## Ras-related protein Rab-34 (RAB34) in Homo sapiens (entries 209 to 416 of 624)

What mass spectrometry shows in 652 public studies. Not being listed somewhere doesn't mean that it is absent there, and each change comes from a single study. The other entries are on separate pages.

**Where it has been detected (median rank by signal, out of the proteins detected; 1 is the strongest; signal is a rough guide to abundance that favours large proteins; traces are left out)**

  aortic smooth muscle cells; rank 2400 of 5300 (1 study)
  iPSC-derived myoblasts; rank 2500 of 5700 (1 study)
  anterior lens capsule; rank 2400 of 5500 (1 study)
  iPSC-derived dopaminergic neurons; rank 3100 of 8800 (1 study)
  monocyte-derived mature dendritic cells (Homo sapiens with Human alphaherpesvirus 1); rank 2100 of 3900 (1 study)
  colorectal tumor; rank 3000 of 8000 (2 studies, 670 to 5300)
  CD34+ hematopoietic stem/progenitor cells; rank 2800 of 7000 (1 study)
  LN-229 cells; rank 1800 of 2900 (1 study)
  podocytes; rank 1800 of 2900 (1 study)
  monocyte-derived mature dendritic cells; rank 2100 of 3900 (1 study)
  Mast97 cells; rank 3100 of 8700 (1 study)
  mature monocyte-derived dendritic cells; rank 2100 of 3800 (1 study)
  colon mucosa; rank 2400 of 4900 (1 study)
  HPAF-II cells; rank 2000 of 3400 (2 studies, 860 to 3100)
  MOLM-13 cells; rank 3000 of 7600 (2 studies, 2600 to 3300)
  kidney organoids; rank 2200 of 4200 (1 study)
  MIA PaCa-2 cells; rank 2600 of 6100 (8 studies, middle half 2400 to 3400)
  astrocytes; rank 2400 of 4800 (2 studies, 2300 to 2400)
  midbrain organoids; rank 2700 of 6300 (1 study)
  trophectoderm-like cells; rank 3200 of 8600 (1 study)
  BT40 cells; rank 2300 of 4600 (1 study)
  SF188 cells; rank 1800 of 2800 (1 study)
  293T cells; rank 3000 of 7600 (1 study)
  293T cells (Homo sapiens with Severe acute respiratory syndrome coronavirus 2); rank 3000 of 7600 (1 study)
  soleus muscle; rank 2600 of 5800 (1 study)
  right atrial appendage; rank 2200 of 3900 (1 study)
  A2780 cells; rank 2900 of 7300 (3 studies, 2000 to 5300)
  iPSC-derived cardiac cells; rank 2900 of 6800 (1 study)
  HK-2 cells; rank 2300 of 4600 (2 studies, 1700 to 3000)
  neural progenitor cells; rank 3000 of 7500 (2 studies, 1800 to 4200)
  DKFZ-BT40 cells; rank 2600 of 5600 (1 study)
  OMM2.3 cells; rank 2000 of 3300 (1 study)
  OCI-AML3 cells; rank 2300 of 4300 (3 studies, 1400 to 3300)
  tumor; rank 2800 of 6200 (1 study)
  monocyte-derived mature dendritic cells (Homo sapiens with Human alphaherpesvirus 2); rank 2200 of 3900 (1 study)
  OCI-AML5 cells; rank 2700 of 5900 (1 study)
  HUVEC; rank 3300 of 8500 (3 studies, 2300 to 3600)
  1BR3-hTERT cells; rank 3000 of 7400 (1 study)
  choroid plexus organoids; rank 2800 of 6300 (1 study)
  AML cells; rank 2700 of 5800 (4 studies, 1000 to 3900)
  HSC-6 cells; rank 2000 of 3200 (1 study)
  DAOY cells; rank 2800 of 5900 (2 studies, 2400 to 3200)
  ovarian tumor; rank 3100 of 7300 (3 studies, 2800 to 3500)
  urothelial tumor cells; rank 2200 of 3700 (1 study)
  stem cell-derived cardiomyocyte aggregates; rank 2300 of 4000 (1 study)
  SET-2 cells; rank 2800 of 5900 (1 study)
  MAST109 cells; rank 3400 of 8700 (1 study)
  Flp-In T-REx 293 cells; rank 3300 of 8300 (1 study)
  cytotrophoblast progenitor cells; rank 2000 of 2900 (1 study)
  PSN1 cells; rank 3400 of 8900 (1 study)
  mature monocyte-derived dendritic cells (Homo sapiens with human herpesvirus 1); rank 2200 of 3800 (1 study)
  Hep3B2.1-7 cells; rank 3000 of 6600 (1 study)
  lung tumor; rank 2800 of 5700 (4 studies, 2200 to 4500)
  keratinocytes; rank 2300 of 4000 (3 studies, 2200 to 2600)
  Caki-2 cells; rank 2100 of 3300 (1 study)
  urinary bladder; rank 2500 of 4600 (1 study)
  KCNR cells; rank 3500 of 8700 (1 study)
  OCI-AML2 cells; rank 2700 of 5200 (2 studies, 1800 to 3600)
  dental pulp stem cells; rank 2500 of 4400 (1 study)
  kidney endothelial cells; rank 3400 of 8500 (1 study)
  H1299 cells; rank 3200 of 7500 (2 studies, 2400 to 4100)
  SCC-25 cells; rank 2100 of 3300 (1 study)
  mature monocyte-derived dendritic cells (Homo sapiens with human herpesvirus 2); rank 2300 of 3800 (1 study)
  brown adipocytes; rank 2100 of 3100 (1 study)
  MCF-7 cells; rank 3100 of 6900 (7 studies, 490 to 4500)
  adipose-derived stem cells; rank 2100 of 3100 (1 study)
  adipose tissue mast cells; rank 2100 of 3000 (1 study)
  bone marrow mesenchymal progenitor cells; rank 2200 of 3500 (1 study)
  pancreatic stellate cells; rank 2500 of 4200 (1 study)
  HEK293 cells; rank 3200 of 7100 (25 studies, middle half 2400 to 3600)
  OV231 cells; rank 3200 of 7200 (1 study)
  lung microvascular endothelial cells; rank 2600 of 4600 (1 study)
  melanoma; rank 3300 of 7300 (3 studies, 3100 to 3300)
  olfactory bulb; rank 2200 of 3300 (1 study)
  EOL-1 cells; rank 2900 of 5900 (1 study)
  CuFi-5 cells; rank 2300 of 3700 (1 study)
  iPSC-derived cardiomyocytes; rank 3100 of 6400 (4 studies, 2500 to 3500)
  breast; rank 3100 of 6600 (2 studies, 2900 to 3400)
  SU.86.86 cells; rank 3400 of 7900 (1 study)
  HCCLM3 cells; rank 3000 of 5800 (1 study)
  kidney tubulointerstitium; rank 3200 of 6800 (1 study)
  nasal mucosa; rank 2500 of 4000 (1 study)
  brain endothelial cells; rank 3600 of 8500 (1 study)
  T-REx-293 cells; rank 3300 of 7100 (2 studies, 3200 to 3400)
  liver; rank 2700 of 4700 (3 studies, 1200 to 5400)
  GAMG cells; rank 3200 of 6600 (1 study)
  right atrium; rank 2800 of 5200 (1 study)
  Caki-1 cells; rank 2300 of 3400 (1 study)
  iPSC-derived macrophages; rank 3300 of 7200 (2 studies, 3200 to 3400)
  iPSC-derived retinal pigment epithelium; rank 3400 of 7600 (1 study)
  pancreatic duct-like organoids; rank 2800 of 5200 (2 studies, 2000 to 3700)
  KURAMOCHI cells; rank 2800 of 5100 (1 study)
  HUVEC-CS cells; rank 3000 of 5900 (1 study)
  HEK293T cells; rank 3400 of 7200 (15 studies, middle half 3000 to 4600)
  SW1990 cells; rank 3400 of 7000 (1 study)
  143B cells; rank 2700 of 4500 (1 study)
  UM-UC-3 cells; rank 2900 of 5200 (1 study)
  pancreatic stroma; rank 2900 of 5300 (1 study)
  T47D cells; rank 3200 of 6400 (2 studies, 3000 to 3400)
  intermediate monocytes; rank 2600 of 4100 (1 study)
  HLE-B3 cells; rank 2800 of 4600 (1 study)
  HaCaT cells; rank 3700 of 8400 (3 studies, 2500 to 4700)
  HEL92.1.7 cells; rank 3100 of 5800 (1 study)
  skeletal muscle; rank 2900 of 5100 (1 study)
  KG-1 cells; rank 3200 of 6000 (1 study)
  SCaBER cells; rank 3000 of 5400 (1 study)
  OVCAR-8 cells; rank 3300 of 6300 (2 studies, 2900 to 3600)
  peripheral blood leukemia cells; rank 3100 of 5600 (3 studies, 3000 to 3800)
  NLF cells; rank 2500 of 3600 (1 study)
  craniopharyngioma; rank 2500 of 3600 (1 study)
  breast tumor; rank 3000 of 5400 (2 studies, 2000 to 4100)
  RS4;11 cells; rank 3200 of 5800 (1 study)
  low-grade serous ovarian carcinoma cell lines; rank 3100 of 5500 (1 study)
  CHME3 cells; rank 2600 of 3800 (1 study)
  blood outgrowth endothelial cells; rank 3900 of 8300 (1 study)
  DKFZ-BT66 cells; rank 3200 of 5700 (1 study)
  blood platelets; rank 2700 of 4100 (1 study)
  brainstem; rank 2700 of 4000 (1 study)
  Huh7 cells (Homo sapiens with MERS coronavirus); rank 3500 of 6900 (1 study)
  gastric cancer cell lines; rank 3700 of 7500 (1 study)
  PC-3 cells; rank 3600 of 6900 (3 studies, 2200 to 4000)
  dermal microvascular endothelial cells; rank 3600 of 6700 (2 studies, 3000 to 4100)
  umbilical vein endothelial cells; rank 3400 of 5900 (3 studies, 2200 to 4100)
  SNU-423 cells; rank 3600 of 6600 (1 study)
  GSC456 glioblastoma stem cells; rank 3700 of 7000 (1 study)
  iPSC-derived microglia; rank 3100 of 5000 (2 studies, 1700 to 4500)
  lung endothelial cells; rank 4000 of 8500 (1 study)
  THP-1 cells; rank 3400 of 6100 (2 studies, 3400 to 3500)
  exocrine pancreas parenchyma; rank 3400 of 5900 (1 study)
  OKF6/TERT1 cells; rank 2800 of 4100 (1 study)
  induced neurons; rank 3600 of 6700 (4 studies, 1900 to 4600)
  oral squamous cell carcinoma; rank 3000 of 4600 (1 study)
  nasal epithelium ALI culture; rank 2900 of 4300 (1 study)
  A549-ACE2 cells (Homo sapiens with Severe acute respiratory syndrome-related coronavirus); rank 3400 of 5700 (1 study)
  H9 embryonic stem cells; rank 3000 of 4600 (1 study)
  nasal epithelium ALI culture (Homo sapiens with Severe acute respiratory syndrome coronavirus 2); rank 3000 of 4300 (1 study)
  hESC-derived organoids; rank 3800 of 7200 (1 study)
  Ewing sarcoma cells; rank 3900 of 7300 (1 study)
  intracellular in epithelial cells (Pseudomonas aeruginosa with Homo sapiens); rank 2900 of 4200 (1 study)
  Flp-In 293 cells; rank 4000 of 7700 (1 study)
  HPNE cells; rank 3200 of 4900 (1 study)
  NT2-D1 cells; rank 3200 of 4800 (1 study)
  BT-20 cells; rank 4100 of 8100 (1 study)
  Huh7 cells (Homo sapiens with SARS coronavirus); rank 3700 of 6500 (1 study)
  brain microvascular endothelial cells; rank 3200 of 4900 (1 study)
  N/TERT keratinocytes; rank 3200 of 4700 (1 study)
  SK-MEL-28 cells; rank 4800 of 11000 (1 study)
  liver metastasis; rank 3900 of 7000 (1 study)
  OECM-1 cells; rank 3800 of 6700 (1 study)
  Ewing sarcoma xenograft tumors (Homo sapiens with Mus musculus); rank 3500 of 5600 (1 study)
  LM3 cells; rank 3400 of 5300 (1 study)
  bladder cancer cell lines; rank 3300 of 4900 (1 study)
  HEL cells; rank 3500 of 5500 (1 study)
  pleura; rank 3500 of 5500 (1 study)
  cultured breast cell line; rank 3900 of 6900 (1 study)
  interventricular septum; rank 3500 of 5400 (1 study)
  QBI-293 cells; rank 4000 of 7000 (1 study)
  kidney cortex; rank 3700 of 6200 (1 study)
  D283 Med cells; rank 4700 of 9600 (1 study)
  THP-1 macrophages; rank 3600 of 5600 (1 study)
  OV81.2 cells; rank 4100 of 7200 (1 study)
  CaOV3 cells; rank 3400 of 5000 (1 study)
  OE33 cells; rank 3600 of 5500 (1 study)
  cerebral organoids; rank 4000 of 6800 (3 studies, 2700 to 4100)
  PEO1 cells; rank 3900 of 6300 (1 study)
  SD-1 cells; rank 3700 of 5700 (1 study)
  organotypic epidermis; rank 4000 of 6700 (1 study)
  NCI-H660 cells; rank 4800 of 9500 (1 study)
  SKM-1 cells; rank 3800 of 6000 (1 study)
  iPSC-derived astrocytes (Homo sapiens with JC polyomavirus); rank 4300 of 7600 (1 study)
  HaCaT cells (Homo sapiens with Human alphaherpesvirus 1); rank 3800 of 5800 (1 study)
  NCI-H1568 cells; rank 4200 of 7200 (1 study)
  MM1 cells; rank 3900 of 5900 (1 study)
  microglia; rank 4300 of 7200 (1 study)
  metastatic pancreatic ductal adenocarcinoma tumor; rank 4200 of 7000 (1 study)
  AsPC-1 cells; rank 4100 of 6700 (1 study)
  peripheral blood AML blasts; rank 3800 of 5500 (1 study)
  cultured cancer cells; rank 4700 of 8300 (1 study)
  intestinal epithelial cell monolayers; rank 3800 of 5500 (1 study)
  left ventricle; rank 4200 of 6700 (2 studies, 3900 to 4500)
  HCT116 cells; rank 4900 of 9000 (3 studies, 2300 to 5800)
  MM6 cells; rank 4000 of 5900 (1 study)
  MDA-MB-468 cells; rank 5400 of 11000 (1 study)
  KG-1a cells; rank 4000 of 6000 (1 study)
  liver sinusoidal endothelial cells; rank 4300 of 6800 (1 study)
  Calu-3 cells (Homo sapiens with Severe acute respiratory syndrome coronavirus 2); rank 4500 of 7400 (3 studies, 3300 to 4700)
  Mono-Mac-6 cells; rank 4100 of 6000 (1 study)
  Calu-3 cells; rank 4600 of 7400 (2 studies, 4400 to 4700)
  medulloblastoma; rank 4500 of 7200 (1 study)
  Merkel cell carcinoma xenograft tumor (Homo sapiens with Mus musculus); rank 5500 of 11000 (1 study)
  MEL202 R625G-DEG cells; rank 4800 of 7900 (1 study)
  peripheral blood mononuclear cells; rank 4300 of 6300 (3 studies, 4100 to 4500)
  cancer cell lines; rank 4600 of 6900 (2 studies, 4500 to 4600)
  HAP1 cells; rank 4700 of 7000 (2 studies, 4400 to 4900)
  liver endothelial cells; rank 5100 of 8400 (1 study)
  SK-MEL-2 cells; rank 4600 of 6600 (1 study)
  NALM-6 cells; rank 5300 of 8100 (1 study)
  iPSC-derived neural cells; rank 5500 of 8300 (1 study)
  LS180 cells; rank 6900 of 11000 (1 study)

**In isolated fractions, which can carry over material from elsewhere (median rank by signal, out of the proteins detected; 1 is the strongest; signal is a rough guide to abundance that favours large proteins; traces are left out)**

  A549 cells, early endosomes (Homo sapiens with Influenza A virus); rank 190 of 7400 (1 study)
  A549 cells, late endosomes (Homo sapiens with Influenza A virus); rank 210 of 7200 (1 study)
  SUM159PT cells, lipid droplets; rank 110 of 620 (1 study)
  induced pluripotent stem cells, mitochondria-enriched membranes; rank 280 of 3300 (1 study)
  PANC-1 cells, extracellular vesicles; rank 260 of 2500 (1 study)
  ARPE-19 cells, early endosomes; rank 300 of 2600 (1 study)
  ARPE-19 cells, late endosomes; rank 300 of 2400 (1 study)
  U2OS cells, mitochondrial membranes; rank 370 of 3600 (1 study)
  trophectoderm stem cells, extracellular vesicles; rank 340 of 2300 (1 study)